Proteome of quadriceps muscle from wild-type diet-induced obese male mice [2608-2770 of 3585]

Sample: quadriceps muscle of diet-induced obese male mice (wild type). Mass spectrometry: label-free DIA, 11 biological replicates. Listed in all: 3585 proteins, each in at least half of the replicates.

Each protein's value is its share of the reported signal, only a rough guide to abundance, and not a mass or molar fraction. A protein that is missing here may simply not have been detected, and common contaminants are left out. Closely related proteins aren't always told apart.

2608. Chmp4b, Charged multivesicular body protein 4b [Q9D8B3]	7.1 ppm, found in 7 of 11
2609. Vat1, Synaptic vesicle membrane protein VAT-1 homolog [Q62465]	7.1 ppm, found in 7 of 11
2610. Grb14, Growth factor receptor-bound protein 14 [Q9JLM9]	7.1 ppm, found in 9 of 11
2611. S100a13, Protein S100-A13 [P97352]	7.1 ppm, found in 7 of 11
2612. Exoc7, Exocyst complex component 7 [O35250]	7.1 ppm, found in 8 of 11
2613. Puf60, Poly(U)-binding-splicing factor PUF60 [Q3UEB3]	7.1 ppm, found in 9 of 11
2614. Nap1l1, Nucleosome assembly protein 1-like 1 [P28656]	7.1 ppm, found in 8 of 11
2615. Cadm4, Cell adhesion molecule 4 [Q8R464]	7.1 ppm, found in 6 of 11
2616. Pf4, Platelet factor 4 [Q9Z126]	7.1 ppm, found in 10 of 11
2617. Wnk1, Serine/threonine-protein kinase WNK1 [P83741]	7.1 ppm, found in 8 of 11
2618. Polr2m, DNA-directed RNA polymerase II subunit GRINL1A [Q6P6I6]	7.1 ppm, found in 8 of 11
2619. Hacd3, Very-long-chain (3R)-3-hydroxyacyl-CoA dehydratase 3 [Q8K2C9]	7.1 ppm, found in 7 of 11
2620. Cnpy3, Protein canopy homolog 3 [Q9DAU1]	7.1 ppm, found in 8 of 11
2621. Gstt3, Glutathione S-transferase theta-3 [Q99L20]	7 ppm, found in 9 of 11
2622. Brcc3, Lys-63-specific deubiquitinase BRCC36 [P46737]	7 ppm, found in 10 of 11
2623. Mycbp, c-Myc-binding protein [Q9EQS3]	7 ppm, found in 7 of 11
2624. Ate1, Arginyl-tRNA--protein transferase 1 [Q9Z2A5]	7 ppm
2625. Commd1, COMM domain-containing protein 1 [Q8K4M5]	7 ppm, found in 8 of 11
2626. Rps6kb1, Ribosomal protein S6 kinase beta-1 [Q8BSK8]	7 ppm, found in 8 of 11
2627. Dhrs1, Dehydrogenase/reductase SDR family member 1 [Q99L04]	7 ppm, found in 7 of 11
2628. Timm10b, Mitochondrial import inner membrane translocase subunit Tim10 B [Q9WV96]	7 ppm, found in 6 of 11
2629. Mrps2, Small ribosomal subunit protein uS2m [Q924T2]	7 ppm, found in 6 of 11
2630. Abat, 4-aminobutyrate aminotransferase, mitochondrial [P61922]	7 ppm, found in 10 of 11
2631. Erlin2, Erlin-2 [Q8BFZ9]	7 ppm, found in 6 of 11
2632. Fam3c, Protein FAM3C [Q91VU0]	6.9 ppm, found in 8 of 11
2633. Ndufaf5, Arginine-hydroxylase NDUFAF5, mitochondrial [A2APY7]	6.9 ppm, found in 7 of 11
2634. Snrnp200, U5 small nuclear ribonucleoprotein 200 kDa helicase [Q6P4T2]	6.9 ppm, found in 10 of 11
2635. Nudcd1, NudC domain-containing protein 1 [Q6PIP5]	6.9 ppm, found in 8 of 11
2636. Tjp1, Tight junction protein 1 [P39447]	6.9 ppm
2637. Atp1b3, Sodium/potassium-transporting ATPase subunit beta-3 [P97370]	6.9 ppm
2638. Clta, Isoform of O08585, Clathrin light chain [B1AWE0]	6.9 ppm, found in 9 of 11
2639. Hectd1, E3 ubiquitin-protein ligase HECTD1 [Q69ZR2]	6.9 ppm, found in 10 of 11
2640. Ehhadh, Peroxisomal bifunctional enzyme [Q9DBM2]	6.9 ppm
2641. Tafazzin, Tafazzin [Q91WF0]	6.9 ppm
2642. Cyp4f39, Cytochrome P450, family 4, subfamily f, polypeptide 39 [Q8BGU0]	6.9 ppm
2643. Sgta, Small glutamine-rich tetratricopeptide repeat-containing protein alpha [Q8BJU0]	6.9 ppm, found in 9 of 11
2644. Ears2, Nondiscriminating glutamyl-tRNA synthetase EARS2, mitochondrial [Q9CXJ1]	6.9 ppm, found in 6 of 11
2645. Isg15, Ubiquitin-like protein ISG15 [Q64339]	6.8 ppm, found in 8 of 11
2646. Galk2, N-acetylgalactosamine kinase [Q68FH4]	6.8 ppm, found in 10 of 11
2647. Txndc9, Thioredoxin domain-containing protein 9 [Q9CQ79]	6.8 ppm, found in 10 of 11
2648. Znf207, BUB3-interacting and GLEBS motif-containing protein ZNF207 [Q9JMD0]	6.8 ppm, found in 10 of 11
2649. Dlg1, Disks large homolog 1 [Q811D0]	6.8 ppm
2650. Nbas, Neuroblastoma-amplified sequence [E9Q411]	6.8 ppm, found in 7 of 11
2651. Acot7, Cytosolic acyl coenzyme A thioester hydrolase [Q91V12]	6.8 ppm, found in 9 of 11
2652. Pdgfrb, Platelet-derived growth factor receptor beta [P05622]	6.8 ppm, found in 6 of 11
2653. Smad2, Mothers against decapentaplegic homolog 2 [Q62432]	6.8 ppm, found in 6 of 11
2654. Smarca2, SWI/SNF-related matrix-associated actin-dependent regulator of chromatin subfamily A member 2 [Q6DIC0]	6.8 ppm
2655. Eif4a1, Eukaryotic initiation factor 4A-I [P60843]	6.8 ppm
2656. Tnc, Tenascin [Q80YX1]	6.8 ppm, found in 7 of 11
2657. Ctnnbl1, Beta-catenin-like protein 1 [Q9CWL8]	6.8 ppm, found in 9 of 11
2658. Sirt4, NAD-dependent protein lipoamidase sirtuin-4, mitochondrial [Q8R216]	6.7 ppm, found in 9 of 11
2659. Nckipsd, NCK-interacting protein with SH3 domain [Q9ESJ4]	6.7 ppm, found in 6 of 11
2660. Hrc, Histidine-rich calcium-binding protein [G5E8J6]	6.7 ppm
2661. Aldh16a1, Aldehyde dehydrogenase family 16 member A1 [Q571I9]	6.7 ppm, found in 8 of 11
2662. Syne1, Nesprin-1 [Q6ZWR6]	6.7 ppm
2663. Fam114a2, Protein FAM114A2 [Q8VE88]	6.7 ppm, found in 7 of 11
2664. Raf1, RAF proto-oncogene serine/threonine-protein kinase [Q99N57]	6.7 ppm, found in 9 of 11
2665. Gpc4, Glypican-4 [P51655]	6.7 ppm, found in 10 of 11
2666. Pxmp2, Peroxisomal membrane protein 2 [P42925]	6.7 ppm, found in 9 of 11
2667. Gfpt1, Glutamine--fructose-6-phosphate aminotransferase [isomerizing] 1 [P47856]	6.7 ppm, found in 6 of 11
2668. Myh7, Myosin-7 [Q91Z83]	6.6 ppm, found in 9 of 11
2669. Gemin5, Gem-associated protein 5 [Q8BX17]	6.6 ppm, found in 8 of 11
2670. Abhd6, Monoacylglycerol lipase ABHD6 [Q8R2Y0]	6.6 ppm, found in 9 of 11
2671. U2af2, Splicing factor U2AF 65 kDa subunit [P26369]	6.6 ppm, found in 10 of 11
2672. Osbpl1a, Oxysterol-binding protein-related protein 1 [Q91XL9]	6.6 ppm, found in 8 of 11
2673. Wdr26, Isoform of Q8C6G8, WD repeat-containing protein 26 [E0CYH4]	6.6 ppm, found in 8 of 11
2674. Masp2, Mannan-binding lectin serine protease 2 [Q91WP0]	6.6 ppm, found in 8 of 11
2675. Ndufaf6, NADH dehydrogenase (ubiquinone) complex I, assembly factor 6 [A2AIL4]	6.6 ppm, found in 6 of 11
2676. Myl6, Myosin light polypeptide 6 [Q60605]	6.6 ppm, found in 8 of 11
2677. Ppp6r1, Serine/threonine-protein phosphatase 6 regulatory subunit 1 [Q7TSI3]	6.6 ppm, found in 9 of 11
2678. Atxn2l, Ataxin-2-like protein [Q7TQH0]	6.6 ppm, found in 10 of 11
2679. Ublcp1, Ubiquitin-like domain-containing CTD phosphatase 1 [Q8BGR9]	6.6 ppm, found in 8 of 11
2680. Ubxn6, UBX domain-containing protein 6 [Q99PL6]	6.6 ppm, found in 7 of 11
2681. Nudcd2, NudC domain-containing protein 2 [Q9CQ48]	6.6 ppm, found in 10 of 11
2682. Nes, Nestin [Q6P5H2]	6.6 ppm
2683. Gucy1b1, Guanylate cyclase soluble subunit beta-1 [O54865]	6.6 ppm, found in 6 of 11
2684. Etfrf1, Electron transfer flavoprotein regulatory factor 1 [Q91V16]	6.6 ppm, found in 6 of 11
2685. Vps13d, Isoform of B1ART2, UBA domain-containing protein [B1ART1]	6.5 ppm, found in 10 of 11
2686. Wdr77, Methylosome protein WDR77 [Q99J09]	6.5 ppm, found in 6 of 11
2687. Smim12, Small integral membrane protein 12 [Q78RX3]	6.5 ppm, found in 9 of 11
2688. Plcb4, 1-phosphatidylinositol 4,5-bisphosphate phosphodiesterase [Q91UZ1]	6.5 ppm, found in 7 of 11
2689. Qsox1, Sulfhydryl oxidase 1 [Q8BND5]	6.5 ppm, found in 7 of 11
2690. Vps41, Vacuolar protein sorting-associated protein 41 homolog [Q5KU39]	6.5 ppm, found in 7 of 11
2691. Srsf1, Serine/arginine-rich splicing factor 1 [Q6PDM2]	6.5 ppm, found in 9 of 11
2692. Nisch, Nischarin [Q80TM9]	6.5 ppm
2693. Rdh11, Retinol dehydrogenase 11 [Q9QYF1]	6.4 ppm, found in 10 of 11
2694. Sf3b2, Splicing factor 3B subunit 2 [Q3UJB0]	6.4 ppm, found in 8 of 11
2695. Macroh2a2, Core histone macro-H2A.2 [Q8CCK0]	6.4 ppm, found in 10 of 11
2696. Plrg1, Pleiotropic regulator 1 [Q922V4]	6.4 ppm, found in 8 of 11
2697. Ivns1abp, Influenza virus NS1A-binding protein homolog [Q920Q8]	6.3 ppm, found in 6 of 11
2698. Kidins220, Isoform of E9Q9B7, ANK_REP_REGION domain-containing protein [A0A1Y7VME9]	6.3 ppm, found in 10 of 11
2699. Pdcd6, Programmed cell death protein 6 [P12815]	6.3 ppm, found in 7 of 11
2700. Cept1, Choline/ethanolaminephosphotransferase 1 [Q8BGS7]	6.3 ppm, found in 10 of 11
2701. Micu3, Calcium uptake protein 3, mitochondrial [Q9CTY5]	6.3 ppm, found in 9 of 11
2702. Grsf1, G-rich sequence factor 1 [Q8C5Q4]	6.3 ppm, found in 8 of 11
2703. Dhx15, ATP-dependent RNA helicase DHX15 [O35286]	6.3 ppm, found in 8 of 11
2704. Hexb, Beta-hexosaminidase subunit beta [P20060]	6.3 ppm, found in 6 of 11
2705. Herc1, HECT and RLD domain-containing E3 ubiquitin protein ligase family member 1 [E9PZP8]	6.3 ppm, found in 8 of 11
2706. Ankrd28, Serine/threonine-protein phosphatase 6 regulatory ankyrin repeat subunit A [Q505D1]	6.3 ppm, found in 8 of 11
2707. Minpp1, Multiple inositol polyphosphate phosphatase 1 [Q9Z2L6]	6.2 ppm, found in 8 of 11
2708. C6, Complement component C6 [E9Q6D8]	6.2 ppm, found in 10 of 11
2709. Rras, Ras-related protein R-Ras [P10833]	6.2 ppm, found in 8 of 11
2710. Uba7, Ubiquitin-like modifier-activating enzyme 7 [Q9DBK7]	6.2 ppm, found in 8 of 11
2711. Shmt2, Serine hydroxymethyltransferase, mitochondrial [Q9CZN7]	6.2 ppm, found in 7 of 11
2712. Pck1, Phosphoenolpyruvate carboxykinase, cytosolic [GTP] [Q9Z2V4]	6.2 ppm, found in 7 of 11
2713. Ppp6r2, Serine/threonine-protein phosphatase 6 regulatory subunit 2 [Q8R3Q2]	6.2 ppm, found in 10 of 11
2714. Fut8, Alpha-(1,6)-fucosyltransferase [Q9WTS2]	6.2 ppm, found in 8 of 11
2715. Inpp5a, Inositol polyphosphate-5-phosphatase A [Q7TNC9]	6.2 ppm, found in 8 of 11
2716. Agrn, Isoform of A2ASQ1, Agrin [M0QWP1]	6.2 ppm, found in 7 of 11
2717. Prkar2b, cAMP-dependent protein kinase type II-beta regulatory subunit [P31324]	6.2 ppm, found in 7 of 11
2718. Myo1b, Isoform of P46735, Myo1b protein [Q7TQD7]	6.2 ppm, found in 9 of 11
2719. Mrpl22, Large ribosomal subunit protein uL22m [Q8BU88]	6.2 ppm, found in 7 of 11
2720. Top3b, DNA topoisomerase 3-beta-1 [Q9Z321]	6.2 ppm, found in 9 of 11
2721. Bag1, BAG family molecular chaperone regulator 1 [Q60739]	6.1 ppm, found in 8 of 11
2722. Lyrm7, Complex III assembly factor LYRM7 [Q9DA03]	6.1 ppm, found in 6 of 11
2723. Cpt1a, Carnitine O-palmitoyltransferase 1, liver isoform [P97742]	6.1 ppm, found in 8 of 11
2724. Ubap2, Ubiquitin-associated protein 2 [Q91VX2]	6.1 ppm, found in 9 of 11
2725. Tfg, PB1 domain-containing protein [Q9Z1A1]	6.1 ppm, found in 6 of 11
2726. Vps18, Vacuolar protein sorting-associated protein 18 homolog [Q8R307]	6.1 ppm, found in 7 of 11
2727. Ifi211, Interferon-activable protein 211 [P0DOV1]	6.1 ppm, found in 7 of 11
2728. Amfr, E3 ubiquitin-protein ligase AMFR [Q9R049]	6.1 ppm, found in 6 of 11
2729. Eipr1, EARP and GARP complex-interacting protein 1 [Q8K0G5]	6.1 ppm, found in 8 of 11
2730. Washc4, WASH complex subunit 4 [Q3UMB9]	6.1 ppm, found in 9 of 11
2731. Csrp3, Cysteine and glycine-rich protein 3 [P50462]	6.1 ppm, found in 9 of 11
2732. Gck, Hexokinase-4 [P52792]	6 ppm, found in 7 of 11
2733. Drg2, Developmentally-regulated GTP-binding protein 2 [Q9QXB9]	6 ppm, found in 10 of 11
2734. Tapbp, Tapasin [Q9R233]	6 ppm, found in 6 of 11
2735. Dolpp1, Dolichyldiphosphatase 1 [Q9JMF7]	6 ppm, found in 6 of 11
2736. Nop56, Nucleolar protein 56 [Q9D6Z1]	6 ppm, found in 7 of 11
2737. Commd3, COMM domain-containing protein 3 [Q63829]	6 ppm, found in 6 of 11
2738. Wipi2, WD repeat domain phosphoinositide-interacting protein 2 [Q80W47]	6 ppm, found in 6 of 11
2739. Rdh14, Retinol dehydrogenase 14 [Q9ERI6]	6 ppm, found in 7 of 11
2740. Eif4g3, Isoform of Q80XI3, Eukaryotic translation initiation factor 4 gamma 3 [A0A0N4SVL0]	6 ppm, found in 9 of 11
2741. Tomm40l, Mitochondrial import receptor subunit TOM40B [Q9CZR3]	6 ppm, found in 7 of 11
2742. Tep1, Telomerase protein component 1 [P97499]	6 ppm, found in 7 of 11
2743. Gramd4, GRAM domain-containing protein 4 [Q8CB44]	6 ppm, found in 8 of 11
2744. Plod1, Procollagen-lysine,2-oxoglutarate 5-dioxygenase 1 [Q9R0E2]	6 ppm, found in 6 of 11
2745. Chchd6, MICOS complex subunit Mic25 [Q91VN4]	6 ppm, found in 7 of 11
2746. Sltm, SAFB-like transcription modulator [Q8CH25]	6 ppm, found in 7 of 11
2747. Prmt7, Protein arginine N-methyltransferase 7 [Q922X9]	6 ppm, found in 10 of 11
2748. Bcam, Basal cell adhesion molecule [Q9R069]	6 ppm, found in 10 of 11
2749. Ube2r2, Ubiquitin-conjugating enzyme E2 R2 [Q6ZWZ2]	6 ppm, found in 6 of 11
2750. Cybc1, Cytochrome b-245 chaperone 1 [Q3TYS2]	6 ppm, found in 6 of 11
2751. Mrpl41, Large ribosomal subunit protein mL41 [Q9CQN7]	5.9 ppm, found in 9 of 11
2752. Cnot1, CCR4-NOT transcription complex subunit 1 [Q6ZQ08]	5.9 ppm, found in 9 of 11
2753. Sae1, SUMO-activating enzyme subunit 1 [Q9R1T2]	5.9 ppm, found in 6 of 11
2754. Gosr2, Golgi SNAP receptor complex member 2 [O35166]	5.9 ppm, found in 9 of 11
2755. Lrrc59, Leucine-rich repeat-containing protein 59 [Q922Q8]	5.9 ppm, found in 6 of 11
2756. Ermp1, Endoplasmic reticulum metallopeptidase 1 [Q3UVK0]	5.9 ppm, found in 6 of 11
2757. Tars2, Threonine--tRNA ligase, mitochondrial [Q3UQ84]	5.9 ppm, found in 8 of 11
2758. Maip1, m-AAA protease-interacting protein 1, mitochondrial [Q8BHE8]	5.9 ppm, found in 8 of 11
2759. Trappc5, Trafficking protein particle complex subunit 5 [Q9CQA1]	5.9 ppm, found in 7 of 11
2760. Capza1, F-actin-capping protein subunit alpha-1 [P47753]	5.8 ppm, found in 7 of 11
2761. Scpep1, Retinoid-inducible serine carboxypeptidase [Q920A5]	5.8 ppm, found in 9 of 11
2762. Abca6, ATP-binding cassette sub-family A member 6 [Q8K441]	5.8 ppm, found in 10 of 11
2763. Srpk2, Isoform of O54781, SRSF protein kinase 2 [A0A0R4J124]	5.8 ppm, found in 8 of 11
2764. Fv1, Friend virus susceptibility protein 1 [P70213]	5.8 ppm, found in 7 of 11
2765. Vrk1, Serine/threonine-protein kinase VRK1 [Q80X41]	5.8 ppm
2766. Pigt, GPI-anchor transamidase component PIGT [Q8BXQ2]	5.8 ppm, found in 6 of 11
2767. Trappc10, Trafficking protein particle complex subunit 10 [Q3TLI0]	5.8 ppm, found in 9 of 11
2768. Plxna1, Plexin-A1 [P70206]	5.8 ppm, found in 9 of 11
2769. Poldip2, Polymerase delta-interacting protein 2 [Q91VA6]	5.8 ppm, found in 6 of 11
2770. Ubl4a, Ubiquitin-like protein 4A [P21126]	5.8 ppm, found in 9 of 11